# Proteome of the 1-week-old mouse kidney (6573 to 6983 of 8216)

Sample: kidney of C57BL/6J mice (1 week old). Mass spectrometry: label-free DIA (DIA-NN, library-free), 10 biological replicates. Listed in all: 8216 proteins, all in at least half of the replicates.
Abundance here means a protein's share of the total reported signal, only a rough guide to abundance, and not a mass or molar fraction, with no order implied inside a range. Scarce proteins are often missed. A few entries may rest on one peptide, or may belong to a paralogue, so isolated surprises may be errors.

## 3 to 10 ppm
Abca9 – ATP-binding cassette sub-family A member 9
Abi3 – ABI gene family member 3
Abl2 – Tyrosine-protein kinase ABL2
Acot11 – Acyl-coenzyme A thioesterase 11
Acot12 – Acetyl-coenzyme A thioesterase
Adarb1 – Double-stranded RNA-specific editase 1
Adat2 – tRNA-specific adenosine deaminase 2
Afmid – Kynurenine formamidase
Agap1 – Arf-GAP with GTPase, ANK repeat and PH domain-containing protein 1
Agpat5 – 1-acyl-sn-glycerol-3-phosphate acyltransferase epsilon
Akap8l – A-kinase anchor protein 8-like
Akr1c18 – Aldo-keto reductase family 1 member C18
Aldh1l2 – Mitochondrial 10-formyltetrahydrofolate dehydrogenase
Aldh3b1 – Aldehyde dehydrogenase family 3 member B1
Als2 – Alsin
Amz2 – Archaemetzincin-2
Ankrd54 – Ankyrin repeat domain-containing protein 54
Ankrd6 – Ankyrin repeat domain-containing protein 6
Ano1 – Anoctamin-1
Apbb1 – Amyloid beta precursor protein binding family B member 1
Apbb2 – Amyloid beta precursor protein binding family B member 2
Aplf – Aprataxin and PNK-like factor
Apobec3 – DNA dC->dU-editing enzyme APOBEC-3
Aqp4 – Aquaporin-4
Arf1 – ADP-ribosylation factor 1
Arhgap12 – Rho GTPase-activating protein 12
Arhgap31 – Rho GTPase-activating protein 31
Arhgef10l – Rho guanine nucleotide exchange factor 10-like protein
Arid5b – AT-rich interactive domain-containing protein 5B
Arl5a – ADP-ribosylation factor-like protein 5A
Asap2 – Arf-GAP with SH3 domain, ANK repeat and PH domain-containing protein 2
Atg9a – Autophagy-related protein 9A
Atl1 – Atlastin-1
Atp11b – Phospholipid-transporting ATPase IF
Azgp1 – Zinc-alpha-2-glycoprotein
B4gat1 – Beta-1,4-glucuronyltransferase 1
Baiap2l2 – BAR/IMD domain-containing adapter protein 2-like 2
Bbs7 – BBSome complex member BBS7
Bbx – HMG box transcription factor BBX
Bcap29 – B-cell receptor-associated protein 29
Bcr – Breakpoint cluster region protein
Bnip3l – BCL2/adenovirus E1B 19 kDa protein-interacting protein 3-like
Brd1 – Bromodomain-containing protein 1
Brd7 – Bromodomain-containing protein 7
Brd8 – Bromodomain-containing protein 8
Bscl2 – Seipin
Bud13 – BUD13 homolog
Bud23 – 18S rRNA (guanine-N(7))-methyltransferase
C1galt1c1 – C1GALT1-specific chaperone 1
C1qtnf3 – Complement C1q tumor necrosis factor-related protein 3
Ca8 – Carbonic anhydrase-related protein
Camk1g – Calcium/calmodulin-dependent protein kinase type 1G
Cars2 – Probable cysteine--tRNA ligase, mitochondrial
Casr – Extracellular calcium-sensing receptor
Castor1 – Cytosolic arginine sensor for mTORC1 subunit 1
Castor2 – Cytosolic arginine sensor for mTORC1 subunit 2
Cbx6 – Chromobox protein homolog 6
Ccdc121rt1 – Coiled-coil domain-containing 121, retrogene 1
Ccdc18 – Coiled-coil domain-containing protein 18
Ccdc97 – Coiled-coil domain-containing protein 97
Ccm2 – Cerebral cavernous malformations protein 2 homolog
Ccnd1 – G1/S-specific cyclin-D1
Cd276 – CD276 antigen
Cdk18 – Cyclin-dependent kinase 18
Cds1 – Phosphatidate cytidylyltransferase 1
Cdyl – Chromodomain Y-like protein
Celsr2 – Cadherin EGF LAG seven-pass G-type receptor 2
Cenpc – Centromere protein C
Cep131 – Centrosomal protein of 131 kDa
Chchd10 – Coiled-coil-helix-coiled-coil-helix domain-containing 10
Chst14 – Carbohydrate sulfotransferase 14
Chuk – Inhibitor of nuclear factor kappa-B kinase subunit alpha
Cldn1 – Claudin-1
Clec2d – C-type lectin domain family 2 member D
Col6a4 – Collagen alpha-4(VI) chain
Coro2a – Coronin-2A
Crbn – Protein cereblon
Csf1r – Macrophage colony-stimulating factor 1 receptor
Csnk1e – Casein kinase I isoform epsilon
Ctnna3 – Catenin alpha-3
Custos – Protein CUSTOS
Cwc25 – Pre-mRNA-splicing factor CWC25 homolog
Cwf19l2 – CWF19-like protein 2
Cwh43 – PGAP2-interacting protein
Cyb5r4 – Cytochrome b5 reductase 4
Cyld – Ubiquitin carboxyl-terminal hydrolase CYLD
Cyth2 – Cytohesin-2
Ddr1 – Epithelial discoidin domain-containing receptor 1
Ddx20 – Probable ATP-dependent RNA helicase DDX20
Dennd5a – DENN domain-containing protein 5A
Dgcr8 – Microprocessor complex subunit DGCR8
Dgkh – Diacylglycerol kinase eta
Dhx8 – ATP-dependent RNA helicase DHX8
Diaph3 – Protein diaphanous homolog 3
Dmxl2 – DmX-like protein 2
Dock10 – Dedicator of cytokinesis protein 10
Dock11 – Dedicator of cytokinesis protein 11
Dolpp1 – Dolichyldiphosphatase 1
Dpagt1 – UDP-N-acetylglucosamine--dolichyl-phosphate N-acetylglucosaminephosphotransferase
Dpcd – Protein DPCD
Drosha – Ribonuclease 3
Dxo – Decapping and exoribonuclease protein
Dync2i2 – Cytoplasmic dynein 2 intermediate chain 2
Ebf3 – Transcription factor COE3
Ednra – Endothelin-1 receptor
Ednrb – Endothelin receptor type B
Egflam – Pikachurin
Elf1 – ETS-related transcription factor Elf-1
Elp6 – Elongator complex protein 6
Emc9 – ER membrane protein complex subunit 9
Enpp6 – Glycerophosphocholine cholinephosphodiesterase ENPP6
Ercc2 – General transcription and DNA repair factor IIH helicase subunit XPD
Ercc3 – General transcription and DNA repair factor IIH helicase/translocase subunit XPB
Ercc4 – DNA repair endonuclease XPF
Eri1 – 3'-5' exoribonuclease 1
Esf1 – ESF1 homolog
Etnk1 – Ethanolamine kinase 1
Evi5 – Ecotropic viral integration site 5 protein
Exoc3l4 – Exocyst complex component 3-like protein 4
Eya3 – Protein phosphatase EYA3
F11 – Coagulation factor XI
Fam210b – Protein FAM210B, mitochondrial
Fam47e – Family with sequence similarity 47, member E
Fam8a1 – Family with sequence similarity 8, member A1
Fbxl18 – F-box and leucine-rich repeat protein 18
Fbxw9 – F-box and WD-40 domain protein 9
Fez2 – Fasciculation and elongation protein zeta-2
Fra10ac1 – Protein FRA10AC1 homolog
Gab2 – GRB2-associated-binding protein 2
Ganc – Neutral alpha-glucosidase C
Gba2 – Non-lysosomal glucosylceramidase
Gbp2 – Guanylate-binding protein 2
Gdap2 – Ganglioside-induced differentiation-associated protein 2
Gemin4 – Gem (Nuclear organelle) associated protein 4
Gemin6 – Gem-associated protein 6
Gimap1 – GTPase IMAP family member 1
Gimap8 – GTPase IMAP family member 8
Gimap9 – GTPase IMAP family member 9
Gins4 – DNA replication complex GINS protein SLD5
Gk5 – Glycerol kinase 5
Glt8d1 – Glycosyltransferase 8 domain-containing protein 1
Gm50478 – Predicted gene, 50478
Gm55359 – Complex1_LYR_dom domain-containing protein
Gmfg – Glia maturation factor gamma
Gpatch1 – G patch domain-containing protein 1
Gpn1 – GPN-loop GTPase 1
Gpr182 – G-protein coupled receptor 182
Gpr89 – Golgi pH regulator
Gprin3 – G protein-regulated inducer of neurite outgrowth 3
Grb14 – Growth factor receptor-bound protein 14
Gria3 – Glutamate receptor 3
Gtf2h2 – General transcription factor IIH subunit 2
Gucy1a2 – Guanylate cyclase
H2-T24 – Histocompatibility 2, T region locus 24
Habp4 – Intracellular hyaluronan-binding protein 4
Hapln1 – Hyaluronan and proteoglycan link protein 1
Heatr6 – HEAT repeat-containing protein 6
Hebp2 – Heme-binding protein 2
Hgfac – Hepatocyte growth factor activator serine protease
Hhla1 – HERV-H LTR-associating protein 1 homolog
Hoxa10 – Homeobox protein Hox-A10
Hps5 – BLOC-2 complex member HPS5
Icam5 – Intercellular adhesion molecule 5
Icmt – Protein-S-isoprenylcysteine O-methyltransferase
Idnk – Probable gluconokinase
Ifitm1 – Interferon-induced transmembrane protein 1
Ift140 – Intraflagellar transport protein 140 homolog
Ift74 – Intraflagellar transport protein 74 homolog
Igfbp1 – Insulin-like growth factor-binding protein 1
Ighv5-17 – Immunoglobulin heavy variable 5-17
Igkv4-57 – Immunoglobulin kappa variable 4-57
Iigp1 – Interferon-inducible GTPase 1
Il16 – Pro-interleukin-16
Imp4 – U3 small nucleolar ribonucleoprotein protein IMP4
Inf2 – Inverted formin-2
Inpp5k – Inositol polyphosphate 5-phosphatase K
Irag1 – Inositol 1,4,5-triphosphate receptor associated 1
Irak4 – Interleukin-1 receptor-associated kinase 4
Itgb3 – Integrin beta-3
Itm2c – Integral membrane protein 2C
Jmjd7 – Bifunctional peptidase and (3S)-lysyl hydroxylase Jmjd7
Kcnj16 – Inward rectifier potassium channel 16
Kcnk1 – Potassium channel subfamily K member 1
Kctd10 – BTB/POZ domain-containing adapter for CUL3-mediated RhoA degradation protein 3
Kdm6a – Lysine-specific demethylase 6A
Kif11 – Kinesin-like protein KIF11
Klhdc2 – Kelch domain-containing protein 2
Kmo – Kynurenine 3-monooxygenase
Ksr1 – Kinase suppressor of Ras 1
Lama3 – Laminin subunit alpha-3
Leng8 – Leukocyte receptor cluster member 8 homolog
Lgals8 – Galectin-8
Lipt2 – Octanoyl-[acyl-carrier-protein]:protein N-octanoyltransferase LIPT2, mitochondrial
Lox – Protein-lysine 6-oxidase
Loxl2 – Lysyl oxidase homolog 2
Lpl – Lipoprotein lipase
Lratd2 – LRAT domain-containing 1
Lsm5 – U6 snRNA-associated Sm-like protein LSm5
Ltb – Lymphotoxin-beta
Lyrm7 – Complex III assembly factor LYRM7
Magi3 – Membrane-associated guanylate kinase, WW and PDZ domain-containing protein 3
Malsu1 – Mitochondrial assembly of ribosomal large subunit protein 1
Map4k2 – Mitogen-activated protein kinase kinase kinase kinase 2
Mapk13 – Mitogen-activated protein kinase 13
Mars2 – Methionine--tRNA ligase, mitochondrial
Mbl2 – Mannose-binding protein C
Mcts2 – Malignant T-cell-amplified sequence 2
Med31 – Mediator of RNA polymerase II transcription subunit 31
Mettl2 – tRNA N(3)-cytidine methyltransferase METTL2
Mfap5 – Microfibrillar-associated protein 5
Mgat4a – Alpha-1,3-mannosyl-glycoprotein 4-beta-N-acetylglucosaminyltransferase A
Mib1 – E3 ubiquitin-protein ligase MIB1
Micall1 – MICAL-like protein 1
Mideas – Mitotic deacetylase-associated SANT domain protein
Mief1 – Mitochondrial dynamics protein MID51
Mindy2 – Ubiquitin carboxyl-terminal hydrolase MINDY-2
Mkln1 – Muskelin
Mkrn2 – E3 ubiquitin-protein ligase makorin-2
Mlh1 – DNA mismatch repair protein Mlh1
Mllt6 – Myeloid/lymphoid or mixed-lineage leukemia
Mmrn1 – Multimerin-1
Mphosph6 – M-phase phosphoprotein 6
Mras – Ras-related protein M-Ras
Msh3 – DNA mismatch repair protein Msh3
Mtg1 – Mitochondrial ribosome-associated GTPase 1
Mthfsd – Methenyltetrahydrofolate synthase domain-containing protein
Mtif3 – Translation initiation factor IF-3, mitochondrial
Mtmr1 – Phosphatidylinositol-3-phosphate phosphatase MTMR1
Mtmr14 – Phosphatidylinositol-3,5-bisphosphate 3-phosphatase MTMR14
Mtx3 – Metaxin
Mzt1 – Mitotic-spindle organizing protein 1
Nab2 – NGFI-A-binding protein 2
Nagpa – N-acetylglucosamine-1-phosphodiester alpha-N-acetylglucosaminidase
Nat8 – N-acetyltransferase 8
Ncapd3 – Condensin-2 complex subunit D3
Ncf2 – Neutrophil cytosol factor 2
Nckipsd – NCK-interacting protein with SH3 domain
Ncoa2 – Nuclear receptor coactivator 2
Ncoa3 – Nuclear receptor coactivator 3
Ncs1 – Neuronal calcium sensor 1
Nemp1 – Nuclear envelope integral membrane protein 1
Ngfr – Tumor necrosis factor receptor superfamily member 16
Nherf4 – Na(+)/H(+) exchange regulatory cofactor NHE-RF4
Nmd3 – 60S ribosomal export protein NMD3
Nme4 – Nucleoside diphosphate kinase, mitochondrial
Noa1 – Nitric oxide-associated protein 1
Noc4l – Nucleolar complex protein 4 homolog
Nol10 – Nucleolar protein 10
Nol8 – Nucleolar protein 8
Nop53 – Ribosome biogenesis protein NOP53
Notch2 – Neurogenic locus notch homolog protein 2
Nsd2 – Histone-lysine N-methyltransferase NSD2
Nsmce1 – Non-structural maintenance of chromosomes element 1 homolog
Or14c40 – Olfactory receptor Olfr293
Orc3 – Origin recognition complex subunit 3
Otud7b – OTU domain-containing protein 7B
Otulinl – Inactive ubiquitin thioesterase OTULINL
P10404 – MLV-related proviral Env polyprotein
Pabpc6 – Polyadenylate-binding protein
Pak3 – Serine/threonine-protein kinase PAK 3
Pank3 – Pantothenate kinase 3
Paqr9 – Membrane progesterone receptor epsilon
Parp3 – Protein mono-ADP-ribosyltransferase PARP3
Pcf11 – Pre-mRNA cleavage complex 2 protein Pcf11
Pde1b – Dual specificity calcium/calmodulin-dependent 3',5'-cyclic nucleotide phosphodiesterase 1B
Pde4dip – Myomegalin
Peg3 – Paternally-expressed gene 3 protein
Phaf1 – Phagosome assembly factor 1
Phka2 – Phosphorylase b kinase regulatory subunit alpha, liver isoform
Pi16 – Peptidase inhibitor 16
Pias1 – E3 SUMO-protein ligase PIAS1
Pja1 – E3 ubiquitin-protein ligase Praja-1
Pla1a – Phospholipase A1 member A
Plekhg5 – Pleckstrin homology domain-containing family G member 5
Pltp – Phospholipid transfer protein
Pno1 – RNA-binding protein PNO1
Polr1b – DNA-directed RNA polymerase I subunit RPA2
Pomgnt2 – Protein O-linked-mannose beta-1,4-N-acetylglucosaminyltransferase 2
Pomt1 – Protein O-mannosyl-transferase 1
Ppil4 – Peptidyl-prolyl cis-trans isomerase-like 4
Ppp1r37 – Protein phosphatase 1 regulatory subunit 37
Ppp1r9a – Protein phosphatase 1, regulatory subunit 9A
Prag1 – Inactive tyrosine-protein kinase PRAG1
Proser1 – Proline and serine-rich protein 1
Prr15l – Proline-rich protein 15-like protein
Prss8 – Prostasin
Psmg4 – Proteasome assembly chaperone 4
Q80X32 – UPF0461 protein C5orf24 homolog
Q8K039 – Uncharacterized protein KIAA1143 homolog
R3hdm1 – R3H domain-containing 1
Rabl3 – Rab-like protein 3
Ralgapa1 – Ral GTPase-activating protein subunit alpha-1
Rbck1 – RanBP-type and C3HC4-type zinc finger-containing protein 1
Rbks – Ribokinase
Rcbtb2 – RCC1 and BTB domain-containing protein 2
Retreg1 – Reticulophagy regulator 1
Rexo4 – RNA exonuclease 4
Rft1 – Man(5)GlcNAc(2)-PP-dolichol translocation protein RFT1
Rin3 – Ras and Rab interactor 3
Rmc1 – Regulator of MON1-CCZ1 complex
Rnf170 – E3 ubiquitin-protein ligase RNF170
Robo1 – Roundabout homolog 1
rp9 – Retinitis pigmentosa 9 protein homolog
Rptn – Repetin
Rpusd3 – Mitochondrial mRNA pseudouridine synthase Rpusd3
Rtf2 – Replication termination factor 2
Rtl8b – CAAX box 1 homolog A (Human)
Rubcnl – Protein associated with UVRAG as autophagy enhancer
Rxrb – Retinoic acid receptor RXR-beta
Satb1 – DNA-binding protein SATB1
Scyl3 – Protein-associating with the carboxyl-terminal domain of ezrin
Sdad1 – Protein SDA1 homolog
Sdhaf1 – Succinate dehydrogenase assembly factor 1, mitochondrial
Sdsl – Serine dehydratase-like
Sec61a2 – Protein transport protein Sec61 subunit alpha isoform 2
Setdb1 – Histone-lysine N-methyltransferase SETDB1
Sgk3 – Serine/threonine-protein kinase Sgk3
Sh3d19 – SH3 domain-containing protein 19
Sh3yl1 – SH3 domain-containing YSC84-like protein 1
Sin3b – Paired amphipathic helix protein Sin3b
Slc10a1 – Hepatic sodium/bile acid cotransporter
Slc22a27 – Solute carrier family 22 member 27
Slc25a32 – Solute carrier family 25 member 32
Slc40a1 – Ferroportin
Slc43a3 – Equilibrative nucleobase transporter 1
Slc4a7 – Sodium bicarbonate cotransporter 3
Slfn9 – Schlafen family member 9
Slu7 – Pre-mRNA-splicing factor SLU7
Smarcal1 – SWI/SNF-related matrix-associated actin-dependent regulator of chromatin subfamily A-like protein 1
Smc6 – Structural maintenance of chromosomes protein 6
Smg5 – Nonsense-mediated mRNA decay factor SMG5
Smg7 – Nonsense-mediated mRNA decay factor SMG7
Smyd3 – Histone-lysine N-methyltransferase SMYD3
Snx13 – Sorting nexin-13
Snx21 – Sorting nexin-21
Spc25 – Kinetochore protein Spc25
Spout1 – 28S rRNA (uridine-N(3))-methyltransferase
Srgap1 – SLIT-ROBO Rho GTPase-activating protein 1
Stim2 – Stromal interaction molecule 2
Stk38l – Serine/threonine-protein kinase 38-like
Stxbp4 – Syntaxin-binding protein 4
Suds3 – Sin3 histone deacetylase corepressor complex component SDS3
Svip – Small VCP/p97-interacting protein
Taf12 – Transcription initiation factor TFIID subunit 12
Taf5l – TAF5-like RNA polymerase II p300/CBP-associated factor-associated factor 65 kDa subunit 5L
Tbc1d7 – TBC1 domain family member 7
Tdp2 – Tyrosyl-DNA phosphodiesterase 2
Tek – Angiopoietin-1 receptor
Telo2 – Telomere length regulation protein TEL2 homolog
Tenm4 – Teneurin-4
Tfcp2l1 – Transcription factor CP2-like protein 1
Tgfbrap1 – Transforming growth factor-beta receptor-associated protein 1
Them6 – Protein THEM6
Thnsl1 – Threonine synthase-like 1
Timeless – Protein timeless homolog
Tlk1 – Serine/threonine-protein kinase tousled-like 1
Tmed8 – Protein TMED8
Tmem132a – Transmembrane protein 132A
Tmem181a – Transmembrane protein 181A
Tmem231 – Transmembrane protein 231
Tmem51 – Transmembrane protein 51
Tmem63a – Mechanosensitive cation channel TMEM63A
Tmem72 – Transmembrane protein 72
Tmppe – Transmembrane protein with metallophosphoesterase domain
Tom1l1 – TOM1-like protein 1
Tpbg – Trophoblast glycoprotein
Tprn – Taperin
Tpst1 – Protein-tyrosine sulfotransferase 1
Trim32 – E3 ubiquitin-protein ligase TRIM32
Trmt61a – tRNA (adenine(58)-N(1))-methyltransferase catalytic subunit TRMT61A
Trmu – Mitochondrial tRNA-specific 2-thiouridylase 1
Trub1 – Pseudouridylate synthase TRUB1
Tspan4 – Tetraspanin-4
Ttc27 – Tetratricopeptide repeat protein 27
Ttc7a – Tetratricopeptide repeat protein 7A
Ttc7b – Tetratricopeptide repeat protein 7B
Txlng – Gamma-taxilin
Uck2 – Uridine-cytidine kinase 2
Ufsp1 – Ufm1-specific protease 1
Unk – RING finger protein unkempt homolog
Uqcc4 – Ubiquinol-cytochrome c reductase complex assembly factor 4
Urb2 – URB2 ribosome biogenesis 2 homolog (S. cerevisiae)
Uri1 – Unconventional prefoldin RPB5 interactor
Usp28 – Ubiquitin carboxyl-terminal hydrolase 28
Utp14a – U3 small nucleolar RNA-associated protein 14 homolog A
Vamp4 – Vesicle-associated membrane protein 4
Vangl1 – Vang-like protein 1
Vangl2 – Vang-like protein 2
Vmac – Vimentin-type intermediate filament-associated coiled-coil protein
Vps13d – Vacuolar protein sorting 13D
Vps37a – Vacuolar protein sorting-associated protein 37A
Vwa2 – von Willebrand factor A domain-containing protein 2
Wdpcp – WD repeat-containing and planar cell polarity effector protein fritz homolog
Wdr20 – WD repeat-containing protein 20
Wdr35 – WD repeat-containing protein 35
Wdr47 – WD repeat-containing protein 47
Wwc1 – Protein KIBRA
Wwp1 – NEDD4-like E3 ubiquitin-protein ligase WWP1
Ythdf2 – YTH domain-containing family protein 2
Zer1 – Protein zer-1 homolog
Zfp13 – Transcriptional repressor Rhit
Zfp362 – Zinc finger protein 362
Zfp36l1 – mRNA decay activator protein ZFP36L1
Zfp512b – Zinc finger protein 512B
Zfp869 – Zinc finger protein 869
Zfy2 – Zinc finger Y-chromosomal protein 2
Zgpat – Zinc finger CCCH-type with G patch domain-containing protein
Zhx2 – Zinc fingers and homeoboxes protein 2
Zmym3 – Zinc finger MYM-type protein 3
Znf346 – Zinc finger protein 346
Znf787 – Zinc finger protein 787